**Plasmodium falciparum PF3D7_0416900 (Uncharacterized protein)**

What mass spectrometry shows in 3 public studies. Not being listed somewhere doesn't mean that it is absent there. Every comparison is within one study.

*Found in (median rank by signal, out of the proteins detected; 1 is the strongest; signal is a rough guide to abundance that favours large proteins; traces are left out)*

- gametocytes; no. 2600 of 4700 (1 study)
- cultured cells; no. 2300 of 3500 (1 study)
- asexual blood stage (Plasmodium falciparum with Homo sapiens); no. 3200 of 5900 (1 study)